mt:ND4 – NADH-ubiquinone oxidoreductase chain 4, Drosophila melanogaster [P18931]

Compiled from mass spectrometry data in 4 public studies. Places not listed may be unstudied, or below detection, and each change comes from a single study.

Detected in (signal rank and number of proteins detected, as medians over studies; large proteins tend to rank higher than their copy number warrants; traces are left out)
- head — #1600 of 5100 (2 studies, 1300 to 1800)
- flight muscle — #1600 of 2200 (1 study)

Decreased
- P. entomophila infection (16 h) vs uninfected — dissected guts of adult male Drosophila melanogaster — 2.3× (n=5)
- P. entomophila infection (16 h) vs uninfected — dissected guts of adult female Drosophila melanogaster — 3× (n=5)